## Drosophila melanogaster sle Protein slender lobes

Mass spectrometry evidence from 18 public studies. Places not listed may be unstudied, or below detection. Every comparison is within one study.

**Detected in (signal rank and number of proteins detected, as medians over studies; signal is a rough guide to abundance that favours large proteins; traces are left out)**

- testis	rank 680 of 5700 (1 study)
- preblastoderm embryo extract	rank 470 of 2500 (1 study)
- embryo	rank 450 of 1600 (1 study)
- S2R+ cells	rank 880 of 4200 (1 study)
- S2 cells (Drosophila melanogaster with Cricket paralysis virus)	rank 720 of 1400 (1 study)
- S2 cells	rank 720 of 1400 (1 study)
- prepupa	rank 3000 of 6900 (1 study)
- whole body	rank 2800 of 4900 (2 studies, 1400 to 4300)

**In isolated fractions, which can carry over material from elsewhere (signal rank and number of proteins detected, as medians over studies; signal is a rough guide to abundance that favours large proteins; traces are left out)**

- Kc167 cells, nucleus	rank 27 of 3600 (1 study)
- ovarian somatic cells, chromatin	rank 37 of 690 (1 study)
- embryo, nucleus	rank 150 of 3600 (1 study)
- L2-4 cells, final pellet	rank 160 of 3300 (1 study)
- embryo, nuclear matrix	rank 140 of 1300 (1 study)
- S2 cells, lipid droplets	rank 570 of 4100 (1 study)
- L2-4 cells, chromatin	rank 560 of 3400 (1 study)
- L2-4 cells, soluble nuclear extract	rank 920 of 3800 (1 study)

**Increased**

- P. entomophila infection (16 h) vs uninfected [dissected guts of adult male Drosophila melanogaster]: 1.8-fold (n=5)
- P. entomophila infection (16 h) vs uninfected [dissected guts of adult female Drosophila melanogaster]: 3.8-fold (n=5)
- POLγ exonuclease-deficient mtDNA mutator vs tamas wild-type control [whole third instar Drosophila melanogaster larvae]: 1.9-fold (n=4)
- Virilizer knockdown vs lacZ control knockdown [Drosophila S2R+ cells]: 1.6-fold (n=4)

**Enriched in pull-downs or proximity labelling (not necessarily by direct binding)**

- ORC2-GFP pull-down vs Oregon R control pull-down [anti-GFP pull-downs from embryos of Drosophila melanogaster]: quantified only in ORC2-GFP (n=3)
- UV crosslinked vs non-crosslinked [oligo-dT polyA+ RNA pull-downs from Drosophila S2 cells]: 6.9-fold (n=3)
- formaldehyde crosslinked vs non-crosslinked [oligo-dT polyA+ RNA pull-downs from Drosophila S2 cells]: 9.3-fold (n=3)